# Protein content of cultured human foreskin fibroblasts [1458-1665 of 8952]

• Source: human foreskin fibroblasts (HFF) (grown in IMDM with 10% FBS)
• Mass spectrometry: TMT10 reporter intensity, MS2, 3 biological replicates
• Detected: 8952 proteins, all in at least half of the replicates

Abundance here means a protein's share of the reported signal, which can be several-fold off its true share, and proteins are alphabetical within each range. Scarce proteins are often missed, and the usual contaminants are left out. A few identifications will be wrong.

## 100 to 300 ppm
{"gene": "ABCF3", "protein": "ATP-binding cassette sub-family F member 3"}
{"gene": "ACAA2", "protein": "3-ketoacyl-CoA thiolase, mitochondrial"}
{"gene": "ACOX1", "protein": "Peroxisomal acyl-coenzyme A oxidase 1"}
{"gene": "ADAM10", "protein": "Disintegrin and metalloproteinase domain-containing protein 10"}
{"gene": "ADD3", "protein": "Gamma-adducin"}
{"gene": "AGPS", "protein": "Alkyldihydroxyacetonephosphate synthase, peroxisomal"}
{"gene": "AIFM1", "protein": "Apoptosis-inducing factor 1, mitochondrial"}
{"gene": "ALYREF", "protein": "THO complex subunit 4"}
{"gene": "ANAPC1", "protein": "Anaphase-promoting complex subunit 1"}
{"gene": "ANK3", "protein": "Ankyrin-3"}
{"gene": "ANKLE2", "protein": "Ankyrin repeat and LEM domain-containing protein 2"}
{"gene": "APEX1", "protein": "DNA repair nuclease/redox regulator APEX1"}
{"gene": "APOE", "protein": "Apolipoprotein E"}
{"gene": "ARF4", "protein": "ADP-ribosylation factor 4"}
{"gene": "ARF6", "protein": "ADP-ribosylation factor 6"}
{"gene": "ARFIP1", "protein": "Arfaptin-1"}
{"gene": "ARHGAP18", "protein": "Rho GTPase-activating protein 18"}
{"gene": "ARHGEF7", "protein": "Rho guanine nucleotide exchange factor 7"}
{"gene": "ART4", "protein": "Ecto-ADP-ribosyltransferase 4"}
{"gene": "ATP2C1", "protein": "Calcium-transporting ATPase type 2C member 1"}
{"gene": "ATP5PB", "protein": "ATP synthase peripheral stalk subunit b, mitochondrial"}
{"gene": "ATP6V0D1", "protein": "V-type proton ATPase subunit d 1"}
{"gene": "BAIAP2", "protein": "BAR/IMD domain-containing adapter protein 2"}
{"gene": "BCR", "protein": "Breakpoint cluster region protein"}
{"gene": "BIN1", "protein": "Myc box-dependent-interacting protein 1"}
{"gene": "CARM1", "protein": "Histone-arginine methyltransferase CARM1"}
{"gene": "CBS", "protein": "Cystathionine beta-synthase"}
{"gene": "CDK1", "protein": "Cyclin-dependent kinase 1"}
{"gene": "CGN", "protein": "Cingulin"}
{"gene": "CHD8", "protein": "Chromodomain-helicase-DNA-binding protein 8"}
{"gene": "CIAPIN1", "protein": "Anamorsin"}
{"gene": "CLINT1", "protein": "Clathrin interactor 1"}
{"gene": "COPS5", "protein": "COP9 signalosome complex subunit 5"}
{"gene": "CPT1A", "protein": "Carnitine O-palmitoyltransferase 1, liver isoform"}
{"gene": "CRNKL1", "protein": "Crooked neck-like protein 1"}
{"gene": "CSNK2A1/CSNK2A3", "protein": "Casein kinase II subunit alpha"}
{"gene": "DCTN3", "protein": "Dynactin subunit 3"}
{"gene": "DCTN4", "protein": "Dynactin subunit 4"}
{"gene": "DDAH1", "protein": "N(G),N(G)-dimethylarginine dimethylaminohydrolase 1"}
{"gene": "DDX10", "protein": "Probable ATP-dependent RNA helicase DDX10"}
{"gene": "DDX39B", "protein": "Spliceosome RNA helicase DDX39B"}
{"gene": "DHRS7", "protein": "Dehydrogenase/reductase SDR family member 7"}
{"gene": "DHX16", "protein": "Pre-mRNA-splicing factor ATP-dependent RNA helicase DHX16"}
{"gene": "DKC1", "protein": "H/ACA ribonucleoprotein complex subunit DKC1"}
{"gene": "DLGAP5", "protein": "Disks large-associated protein 5"}
{"gene": "DNAJA1", "protein": "DnaJ homolog subfamily A member 1"}
{"gene": "DNAJC8", "protein": "DnaJ homolog subfamily C member 8"}
{"gene": "DNTTIP2", "protein": "Deoxynucleotidyltransferase terminal-interacting protein 2"}
{"gene": "DSG2", "protein": "Desmoglein-2"}
{"gene": "ECI2", "protein": "Enoyl-CoA delta isomerase 2"}
{"gene": "EDF1", "protein": "Endothelial differentiation-related factor 1"}
{"gene": "EFHD2", "protein": "EF-hand domain-containing protein D2"}
{"gene": "EIF2AK2", "protein": "Interferon-induced, double-stranded RNA-activated protein kinase"}
{"gene": "EIF2AK4", "protein": "eIF-2-alpha kinase GCN2"}
{"gene": "EIF2B1", "protein": "Translation initiation factor eIF2B subunit alpha"}
{"gene": "EIF4H", "protein": "Eukaryotic translation initiation factor 4H"}
{"gene": "ELAVL1", "protein": "ELAV-like protein 1"}
{"gene": "ELOC", "protein": "Elongin-C"}
{"gene": "EML1", "protein": "Echinoderm microtubule-associated protein-like 1"}
{"gene": "ESYT2", "protein": "Extended synaptotagmin-2"}
{"gene": "ETHE1", "protein": "Persulfide dioxygenase ETHE1, mitochondrial"}
{"gene": "EXOC5", "protein": "Exocyst complex component 5"}
{"gene": "EXOC6B", "protein": "Exocyst complex component 6B"}
{"gene": "EXOC7", "protein": "Exocyst complex component 7"}
{"gene": "EXOC8", "protein": "Exocyst complex component 8"}
{"gene": "FAH", "protein": "Fumarylacetoacetase"}
{"gene": "FAHD2A", "protein": "Oxaloacetate tautomerase FAHD2A, mitochondrial"}
{"gene": "FBLN1", "protein": "Fibulin-1"}
{"gene": "FDXR", "protein": "NADPH:adrenodoxin oxidoreductase, mitochondrial"}
{"gene": "FOCAD", "protein": "Focadhesin"}
{"gene": "FYCO1", "protein": "FYVE and coiled-coil domain-containing protein 1"}
{"gene": "GFUS", "protein": "GDP-L-fucose synthase"}
{"gene": "GGH", "protein": "Gamma-glutamyl hydrolase"}
{"gene": "GPX4", "protein": "Phospholipid hydroperoxide glutathione peroxidase GPX4"}
{"gene": "GREM1", "protein": "Gremlin-1"}
{"gene": "GRIPAP1", "protein": "GRIP1-associated protein 1"}
{"gene": "GRSF1", "protein": "G-rich sequence factor 1"}
{"gene": "GSTM2", "protein": "Glutathione S-transferase Mu 2"}
{"gene": "GSTT2B/GSTT2", "protein": "Glutathione S-transferase theta-2B"}
{"gene": "GTF3C4", "protein": "General transcription factor 3C polypeptide 4"}
{"gene": "GTPBP1", "protein": "GTP-binding protein 1"}
{"gene": "HERC2", "protein": "E3 ubiquitin-protein ligase HERC2"}
{"gene": "HEXA", "protein": "Beta-hexosaminidase subunit alpha"}
{"gene": "HMOX1", "protein": "Heme oxygenase 1"}
{"gene": "HMOX2", "protein": "Heme oxygenase 2"}
{"gene": "HSD17B10", "protein": "3-hydroxyacyl-CoA dehydrogenase type-2"}
{"gene": "IGFBP5", "protein": "Insulin-like growth factor-binding protein 5"}
{"gene": "KIF2A", "protein": "Kinesin-like protein KIF2A"}
{"gene": "KLC2", "protein": "Kinesin light chain 2"}
{"gene": "KPNA6", "protein": "Importin subunit alpha-7"}
{"gene": "LARP7", "protein": "La-related protein 7"}
{"gene": "LARS2", "protein": "Leucine--tRNA ligase, mitochondrial"}
{"gene": "LEMD3", "protein": "Inner nuclear membrane protein Man1"}
{"gene": "LIG3", "protein": "DNA ligase 3"}
{"gene": "MAGED1", "protein": "Melanoma-associated antigen D1"}
{"gene": "MEAK7", "protein": "MTOR-associated protein MEAK7"}
{"gene": "METAP2", "protein": "Methionine aminopeptidase 2"}
{"gene": "MGLL", "protein": "Monoglyceride lipase"}
{"gene": "MICAL3", "protein": "[F-actin]-monooxygenase MICAL3"}
{"gene": "MMUT", "protein": "Methylmalonyl-CoA mutase, mitochondrial"}
{"gene": "MRPL11", "protein": "Large ribosomal subunit protein uL11m"}
{"gene": "MRPS22", "protein": "Small ribosomal subunit protein mS22"}
{"gene": "MT1X", "protein": "Metallothionein-1X"}
{"gene": "MTPN", "protein": "Myotrophin"}
{"gene": "MYH14", "protein": "Myosin-14"}
{"gene": "MYL6B", "protein": "Myosin light chain 6B"}
{"gene": "NAE1", "protein": "NEDD8-activating enzyme E1 regulatory subunit"}
{"gene": "NAGK", "protein": "N-acetyl-D-glucosamine kinase"}
{"gene": "NCAPH", "protein": "Condensin complex subunit 2"}
{"gene": "NCBP1", "protein": "Nuclear cap-binding protein subunit 1"}
{"gene": "NCBP3", "protein": "Nuclear cap-binding protein subunit 3"}
{"gene": "NCOR1", "protein": "Nuclear receptor corepressor 1"}
{"gene": "NF1", "protein": "Neurofibromin"}
{"gene": "NHERF1", "protein": "Na(+)/H(+) exchange regulatory cofactor NHE-RF1"}
{"gene": "NHLRC2", "protein": "NHL repeat-containing protein 2"}
{"gene": "NID2", "protein": "Nidogen-2"}
{"gene": "NPLOC4", "protein": "Nuclear protein localization protein 4 homolog"}
{"gene": "NT5C2", "protein": "Cytosolic purine 5'-nucleotidase"}
{"gene": "NUP107", "protein": "Nuclear pore complex protein Nup107"}
{"gene": "NUP188", "protein": "Nucleoporin NUP188"}
{"gene": "NUP54", "protein": "Nucleoporin p54"}
{"gene": "NUP88", "protein": "Nuclear pore complex protein Nup88"}
{"gene": "OGT", "protein": "UDP-N-acetylglucosamine--peptide N-acetylglucosaminyltransferase 110 kDa subunit"}
{"gene": "ORC2", "protein": "Origin recognition complex subunit 2"}
{"gene": "OSBP", "protein": "Oxysterol-binding protein 1"}
{"gene": "OTUD4", "protein": "OTU domain-containing protein 4"}
{"gene": "OXSR1", "protein": "Serine/threonine-protein kinase OSR1"}
{"gene": "PARD3", "protein": "Partitioning defective 3 homolog"}
{"gene": "PARN", "protein": "Poly(A)-specific ribonuclease PARN"}
{"gene": "PBXIP1", "protein": "Pre-B-cell leukemia transcription factor-interacting protein 1"}
{"gene": "PCNP", "protein": "PEST proteolytic signal-containing nuclear protein"}
{"gene": "PDAP1", "protein": "28 kDa heat- and acid-stable phosphoprotein"}
{"gene": "PDHB", "protein": "Pyruvate dehydrogenase E1 component subunit beta, mitochondrial"}
{"gene": "PDXDC1", "protein": "Pyridoxal-dependent decarboxylase domain-containing protein 1"}
{"gene": "PGLS", "protein": "6-phosphogluconolactonase"}
{"gene": "PICALM", "protein": "Phosphatidylinositol-binding clathrin assembly protein"}
{"gene": "PLIN2", "protein": "Perilipin-2"}
{"gene": "PML", "protein": "Protein PML"}
{"gene": "PMPCB", "protein": "Mitochondrial-processing peptidase subunit beta"}
{"gene": "POGZ", "protein": "Pogo transposable element with ZNF domain"}
{"gene": "POLA1", "protein": "DNA polymerase alpha catalytic subunit"}
{"gene": "PPIF", "protein": "Peptidyl-prolyl cis-trans isomerase F, mitochondrial"}
{"gene": "PPME1", "protein": "Protein phosphatase methylesterase 1"}
{"gene": "PPP6R3", "protein": "Serine/threonine-protein phosphatase 6 regulatory subunit 3"}
{"gene": "PRKAA1", "protein": "5'-AMP-activated protein kinase catalytic subunit alpha-1"}
{"gene": "PSMA2", "protein": "Proteasome subunit alpha type-2"}
{"gene": "PSMD14", "protein": "26S proteasome non-ATPase regulatory subunit 14"}
{"gene": "PSMD7", "protein": "26S proteasome non-ATPase regulatory subunit 7"}
{"gene": "PSME4", "protein": "Proteasome activator complex subunit 4"}
{"gene": "PSPC1", "protein": "Paraspeckle component 1"}
{"gene": "PUM1", "protein": "Pumilio homolog 1"}
{"gene": "RAB18", "protein": "Ras-related protein Rab-18"}
{"gene": "RAB32", "protein": "Ras-related protein Rab-32"}
{"gene": "RABGAP1", "protein": "Rab GTPase-activating protein 1"}
{"gene": "RALGAPA1", "protein": "Ral GTPase-activating protein subunit alpha-1"}
{"gene": "RANBP1", "protein": "Ran-specific GTPase-activating protein"}
{"gene": "RB1", "protein": "Retinoblastoma-associated protein"}
{"gene": "RBBP6", "protein": "E3 ubiquitin-protein ligase RBBP6"}
{"gene": "RBM15", "protein": "RNA-binding protein 15"}
{"gene": "RBM17", "protein": "Splicing factor 45"}
{"gene": "RBM26", "protein": "RNA-binding protein 26"}
{"gene": "REEP5", "protein": "Receptor expression-enhancing protein 5"}
{"gene": "RFC1", "protein": "Replication factor C subunit 1"}
{"gene": "RPL13A", "protein": "Large ribosomal subunit protein uL13"}
{"gene": "RPL27", "protein": "Large ribosomal subunit protein eL27"}
{"gene": "RRM2", "protein": "Ribonucleoside-diphosphate reductase subunit M2"}
{"gene": "RSF1", "protein": "Remodeling and spacing factor 1"}
{"gene": "RTRAF", "protein": "RNA transcription, translation and transport factor protein"}
{"gene": "SAP18", "protein": "Histone deacetylase complex subunit SAP18"}
{"gene": "SEC62", "protein": "Translocation protein SEC62"}
{"gene": "SEL1L", "protein": "Protein sel-1 homolog 1"}
{"gene": "SERPINB1", "protein": "Leukocyte elastase inhibitor"}
{"gene": "SHROOM3", "protein": "Protein Shroom3"}
{"gene": "SLC25A12", "protein": "Electrogenic aspartate/glutamate antiporter SLC25A12, mitochondrial"}
{"gene": "SMARCC2", "protein": "SWI/SNF related BAF chromatin remodeling complex subunit C2"}
{"gene": "SNRPD2", "protein": "Small nuclear ribonucleoprotein Sm D2"}
{"gene": "SNX12", "protein": "Sorting nexin-12"}
{"gene": "SNX3", "protein": "Sorting nexin-3"}
{"gene": "SRM", "protein": "Spermidine synthase"}
{"gene": "SRSF6", "protein": "Serine/arginine-rich splicing factor 6"}
{"gene": "STAT6", "protein": "Signal transducer and activator of transcription 6"}
{"gene": "STK38", "protein": "Serine/threonine-protein kinase 38"}
{"gene": "STRN", "protein": "Striatin"}
{"gene": "SVIL", "protein": "Supervillin"}
{"gene": "SYMPK", "protein": "Symplekin"}
{"gene": "TAX1BP1", "protein": "Tax1-binding protein 1"}
{"gene": "TBC1D13", "protein": "TBC1 domain family member 13"}
{"gene": "TGFB1I1", "protein": "Transforming growth factor beta-1-induced transcript 1 protein"}
{"gene": "TGOLN2", "protein": "Trans-Golgi network integral membrane protein 2"}
{"gene": "TOLLIP", "protein": "Toll-interacting protein"}
{"gene": "TSR1", "protein": "Pre-rRNA-processing protein TSR1 homolog"}
{"gene": "TTLL12", "protein": "Tubulin--tyrosine ligase-like protein 12"}
{"gene": "TUBB2A", "protein": "Tubulin beta-2A chain"}
{"gene": "UBE4A", "protein": "Ubiquitin conjugation factor E4 A"}
{"gene": "UHRF1", "protein": "E3 ubiquitin-protein ligase UHRF1"}
{"gene": "UQCRB", "protein": "Cytochrome b-c1 complex subunit 7"}
{"gene": "UTP25", "protein": "U3 small nucleolar RNA-associated protein 25 homolog"}
{"gene": "VAV2", "protein": "Guanine nucleotide exchange factor VAV2"}
{"gene": "VPS39", "protein": "Vam6/Vps39-like protein"}
{"gene": "WBP11", "protein": "WW domain-binding protein 11"}
{"gene": "WDR36", "protein": "WD repeat-containing protein 36"}
{"gene": "WIZ", "protein": "WIZ zinc finger"}
{"gene": "XRN1", "protein": "5'-3' exoribonuclease 1"}
{"gene": "YTHDF2", "protein": "YTH domain-containing family protein 2"}
{"gene": "ZC3H14", "protein": "Zinc finger CCCH domain-containing protein 14"}
{"gene": "ZC3H18", "protein": "Zinc finger CCCH domain-containing protein 18"}
{"gene": "ZMPSTE24", "protein": "CAAX prenyl protease 1 homolog"}
{"gene": "ZNF185", "protein": "Zinc finger protein 185"}